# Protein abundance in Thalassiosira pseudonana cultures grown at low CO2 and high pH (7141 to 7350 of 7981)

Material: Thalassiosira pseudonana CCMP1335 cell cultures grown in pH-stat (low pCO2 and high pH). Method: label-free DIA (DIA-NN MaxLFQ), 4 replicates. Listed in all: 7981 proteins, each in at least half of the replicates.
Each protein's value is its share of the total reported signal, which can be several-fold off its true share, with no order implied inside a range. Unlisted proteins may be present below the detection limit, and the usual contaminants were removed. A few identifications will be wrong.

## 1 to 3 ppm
symbol	protein
THAPSDRAFT_10340	Uncharacterized protein
THAPSDRAFT_10450	AttH domain-containing protein
THAPSDRAFT_11717	Nudix hydrolase domain-containing protein
THAPSDRAFT_20600	Uncharacterized protein
THAPSDRAFT_20909	Uncharacterized protein
THAPSDRAFT_22189	N-acetyltransferase domain-containing protein
THAPSDRAFT_22741	Uncharacterized protein
THAPSDRAFT_269333	Peptide transporter
THAPSDRAFT_4640	Excalibur calcium-binding domain-containing protein
THAPSDRAFT_5104	Methyltransferase domain-containing protein
THAPSDRAFT_8287	Uncharacterized protein
THAPS_38030	ABM domain-containing protein
THAPS_6897	EamA domain-containing protein

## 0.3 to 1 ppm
symbol	protein name
GGPS3	Geranylgeranyl diphosphate synthetase
GYK2	glycerol kinase
MYB5	MYB DNA binding protein/ transcription factor-like protein
THAPSDRAFT_10027	Uncharacterized protein
THAPSDRAFT_10078	Uncharacterized protein
THAPSDRAFT_10085	PDZ domain-containing protein
THAPSDRAFT_10224	VASt domain-containing protein
THAPSDRAFT_10314	AB hydrolase-1 domain-containing protein
THAPSDRAFT_10379	GH18 domain-containing protein
THAPSDRAFT_10525	Uncharacterized protein
THAPSDRAFT_1058	Carboxymuconolactone decarboxylase-like domain-containing protein
THAPSDRAFT_10589	Indole-3-glycerol-phosphate synthase
THAPSDRAFT_10615	3'-5' exonuclease domain-containing protein
THAPSDRAFT_10750	Enoyl reductase (ER) domain-containing protein
THAPSDRAFT_1091	Prolyl 4-hydroxylase alpha subunit domain-containing protein
THAPSDRAFT_11150	Cyclin N-terminal domain-containing protein
THAPSDRAFT_1116	Uncharacterized protein
THAPSDRAFT_11300	VASt domain-containing protein
THAPSDRAFT_11542	tRNA pseudouridine synthase
THAPSDRAFT_11618	Sulfotransferase domain-containing protein
THAPSDRAFT_11628	F-box domain-containing protein
THAPSDRAFT_1166	Uncharacterized protein
THAPSDRAFT_11924	Pentacotripeptide-repeat region of PRORP domain-containing protein
THAPSDRAFT_1194	Uncharacterized protein
THAPSDRAFT_12292	ABC transporter, MRP family
THAPSDRAFT_1230	RING-type domain-containing protein
THAPSDRAFT_15858	Aldose 1-epimerase
THAPSDRAFT_1668	J domain-containing protein
THAPSDRAFT_1750	Uncharacterized protein
THAPSDRAFT_1764	HMG box domain-containing protein
THAPSDRAFT_17861	Uncharacterized protein
THAPSDRAFT_18434	PIPK domain-containing protein
THAPSDRAFT_1921	phosphoethanolamine N-methyltransferase
THAPSDRAFT_1971	Exostosin GT47 domain-containing protein
THAPSDRAFT_1985	Uncharacterized protein
THAPSDRAFT_20578	Uncharacterized protein
THAPSDRAFT_20868	Transmembrane protein
THAPSDRAFT_20983	EF-hand domain-containing protein
THAPSDRAFT_2107	Transmembrane protein
THAPSDRAFT_21141	Bacterial bifunctional deaminase-reductase C-terminal domain-containing protein
THAPSDRAFT_2128	MYND-type domain-containing protein
THAPSDRAFT_21312	Uncharacterized protein
THAPSDRAFT_21336	Peptidase M12B domain-containing protein
THAPSDRAFT_21383	F-box domain-containing protein
THAPSDRAFT_21439	tRNA-specific adenosine deaminase 1
THAPSDRAFT_21591	Peptidase M48 domain-containing protein
THAPSDRAFT_21712	Autophagy-related protein 9
THAPSDRAFT_21904	Vacuolar ATPase assembly protein VMA22
THAPSDRAFT_22009	C2H2-type domain-containing protein
THAPSDRAFT_22023	Uncharacterized protein
THAPSDRAFT_22024	Uncharacterized protein
THAPSDRAFT_22107	Uncharacterized protein
THAPSDRAFT_22135	HSF-type DNA-binding domain-containing protein
THAPSDRAFT_22155	Potassium channel tetramerisation-type BTB domain-containing protein
THAPSDRAFT_22167	Calcineurin-like phosphoesterase domain-containing protein
THAPSDRAFT_22185	Protein kinase domain-containing protein
THAPSDRAFT_2222	Anaphase-promoting complex subunit 4-like WD40 domain-containing protein
THAPSDRAFT_22308	Syndetin C-terminal domain-containing protein
THAPSDRAFT_22328	Sulfotransferase domain-containing protein
THAPSDRAFT_22465	ADP/ATP translocase
THAPSDRAFT_22631	Uncharacterized protein
THAPSDRAFT_22739	HIT-type domain-containing protein
THAPSDRAFT_22809	PNPLA domain-containing protein
THAPSDRAFT_22851	Sulfotransferase domain-containing protein
THAPSDRAFT_22969	Sulfotransferase domain-containing protein
THAPSDRAFT_22979	POPDC1-3 domain-containing protein
THAPSDRAFT_23001	AB hydrolase-1 domain-containing protein
THAPSDRAFT_23039	Uncharacterized protein
THAPSDRAFT_23304	Transmembrane protein
THAPSDRAFT_2335	CRC domain-containing protein
THAPSDRAFT_23649	Glycolipid transfer protein domain-containing protein
THAPSDRAFT_23881	Uncharacterized protein
THAPSDRAFT_23947	Uncharacterized protein
THAPSDRAFT_23994	USP domain-containing protein
THAPSDRAFT_24008	F-box domain-containing protein
THAPSDRAFT_24029	Uncharacterized protein
THAPSDRAFT_24066	Uncharacterized protein
THAPSDRAFT_24134	Uncharacterized protein
THAPSDRAFT_24159	BTB domain-containing protein
THAPSDRAFT_24283	Uncharacterized protein
THAPSDRAFT_24303	Uncharacterized protein
THAPSDRAFT_24311	Uncharacterized protein
THAPSDRAFT_24387	C2 domain-containing protein
THAPSDRAFT_24530	Tudor domain-containing protein
THAPSDRAFT_24577	Uncharacterized protein
THAPSDRAFT_24598	Peptidase C19 ubiquitin carboxyl-terminal hydrolase domain-containing protein
THAPSDRAFT_24698	Uncharacterized protein
THAPSDRAFT_2487	DUF4042 domain-containing protein
THAPSDRAFT_24894	EGF-like domain-containing protein
THAPSDRAFT_25087	Uncharacterized protein
THAPSDRAFT_25187	non-specific serine/threonine protein kinase
THAPSDRAFT_25267	Uncharacterized protein
THAPSDRAFT_25601	Uncharacterized protein
THAPSDRAFT_25719	Uncharacterized protein
THAPSDRAFT_25821	Armadillo repeat-containing domain-containing protein
THAPSDRAFT_260832	Mitochondrial inner membrane protease subunit
THAPSDRAFT_261916	RING-type E3 ubiquitin transferase
THAPSDRAFT_261963	Fe2OG dioxygenase domain-containing protein
THAPSDRAFT_262031	FH2 domain-containing protein
THAPSDRAFT_262102	Kinesin motor subunit-like protein
THAPSDRAFT_262743	Choline transporter-like protein
THAPSDRAFT_262980	Uncharacterized protein
THAPSDRAFT_263019	Tocopherol cyclase
THAPSDRAFT_263640	RNA methyltransferase
THAPSDRAFT_264258	Peroxisomal ATPase PEX6
THAPSDRAFT_264420	tRNA pseudouridine synthase
THAPSDRAFT_264655	Orc1-like AAA ATPase domain-containing protein
THAPSDRAFT_268078	Major facilitator superfamily (MFS) profile domain-containing protein
THAPSDRAFT_268179	tRNA-uridine aminocarboxypropyltransferase
THAPSDRAFT_268327	tRNA pseudouridine synthase
THAPSDRAFT_2837	Uncharacterized protein
THAPSDRAFT_28410	Phospholipase
THAPSDRAFT_29778	BEACH domain-containing protein
THAPSDRAFT_30457	ATP-dependent RNA helicase
THAPSDRAFT_3093	Sulfotransferase domain-containing protein
THAPSDRAFT_3139	Uncharacterized protein
THAPSDRAFT_3149	GST C-terminal domain-containing protein
THAPSDRAFT_3154	HSF-type DNA-binding domain-containing protein
THAPSDRAFT_32064	Mitochondrial carrier protein
THAPSDRAFT_32261	DUF2237 domain-containing protein
THAPSDRAFT_3361	Uncharacterized protein
THAPSDRAFT_33777	Protein kinase domain-containing protein
THAPSDRAFT_34714	CMP/dCMP-type deaminase domain-containing protein
THAPSDRAFT_36321	Uncharacterized protein
THAPSDRAFT_36511	Pseudouridine synthase RsuA/RluA-like domain-containing protein
THAPSDRAFT_36648	Calmodulin
THAPSDRAFT_3702	Uncharacterized protein
THAPSDRAFT_3730	SET domain-containing protein
THAPSDRAFT_3744	Uncharacterized protein
THAPSDRAFT_3756	Major facilitator superfamily associated domain-containing protein
THAPSDRAFT_38230	Myosin motor domain-containing protein
THAPSDRAFT_38351	Arylsulfatase
THAPSDRAFT_3998	Fe2OG dioxygenase domain-containing protein
THAPSDRAFT_4046	Uncharacterized protein
THAPSDRAFT_4191	Uncharacterized protein
THAPSDRAFT_4399	Methyltransferase domain-containing protein
THAPSDRAFT_4441	procollagen-lysine 5-dioxygenase
THAPSDRAFT_4463	Phosphatidic acid phosphatase type 2/haloperoxidase domain-containing protein
THAPSDRAFT_4726	Autophagy-related protein 2
THAPSDRAFT_4863	Uncharacterized protein
THAPSDRAFT_4915	Sulfotransferase domain-containing protein
THAPSDRAFT_5136	PDZ domain-containing protein
THAPSDRAFT_5265	Polycomb protein VEFS-Box domain-containing protein
THAPSDRAFT_5387	Cyclic nucleotide-binding domain-containing protein
THAPSDRAFT_5582	Uncharacterized protein
THAPSDRAFT_5624	ubiquitinyl hydrolase 1
THAPSDRAFT_5698	RanBP2-type domain-containing protein
THAPSDRAFT_5828	DAGKc domain-containing protein
THAPSDRAFT_5921	Uncharacterized protein
THAPSDRAFT_6132	Uncharacterized protein
THAPSDRAFT_6150	Sulfotransferase domain-containing protein
THAPSDRAFT_6207	Uncharacterized protein
THAPSDRAFT_6365	Uncharacterized protein
THAPSDRAFT_6552	Uncharacterized protein
THAPSDRAFT_7530	Orc1-like AAA ATPase domain-containing protein
THAPSDRAFT_7584	Peptidase A1 domain-containing protein
THAPSDRAFT_7655	Uncharacterized protein
THAPSDRAFT_7669	Uncharacterized protein
THAPSDRAFT_7945	Major facilitator superfamily (MFS) profile domain-containing protein
THAPSDRAFT_7950	Uncharacterized protein
THAPSDRAFT_8067	Uncharacterized protein
THAPSDRAFT_8263	Uncharacterized protein
THAPSDRAFT_8365	Uncharacterized protein
THAPSDRAFT_8380	Uncharacterized protein
THAPSDRAFT_8439	NAD(P)-binding domain-containing protein
THAPSDRAFT_8718	Uncharacterized protein
THAPSDRAFT_8821	Guanylate cyclase domain-containing protein
THAPSDRAFT_9060	Uncharacterized protein
THAPSDRAFT_9086	HSF-type DNA-binding domain-containing protein
THAPSDRAFT_9175	Orc1-like AAA ATPase domain-containing protein
THAPSDRAFT_9329	Uncharacterized protein
THAPSDRAFT_940	PDZ domain-containing protein
THAPSDRAFT_9425	Kinesin light chain
THAPSDRAFT_9527	Uncharacterized protein
THAPSDRAFT_954	Uncharacterized protein
THAPSDRAFT_9543	Sulfotransferase domain-containing protein
THAPSDRAFT_9568	Orc1-like AAA ATPase domain-containing protein
THAPSDRAFT_9874	Uncharacterized protein
THAPSDRAFT_bd1855	Uncharacterized protein
THAPSDRAFT_bd1935	Uncharacterized protein
THAPSDRAFT_bd622	Uncharacterized protein
THAPS_10886	RecA family profile 1 domain-containing protein
THAPS_15292	pantothenate kinase
THAPS_18303	Canine-like rab-type small G protein
THAPS_23364	ADP-ribosylglycohydrolase
THAPS_23404	Fungal lipase-type domain-containing protein
THAPS_23478	J domain-containing protein
THAPS_23566	Uncharacterized protein
THAPS_25442	Uncharacterized protein
THAPS_263184	Protein glycoside hydrolase, family 19 domain-containing protein
THAPS_35721	Fe2OG dioxygenase domain-containing protein
THAPS_38071	Metallo-beta-lactamase domain-containing protein
THAPS_6729	Integral membrane bound transporter domain-containing protein
THAPS_6771	HMG box domain-containing protein
THAPS_6974	t-SNARE coiled-coil homology domain-containing protein
THAPS_7299	Uncharacterized protein
ZFP7	PHD-type domain-containing protein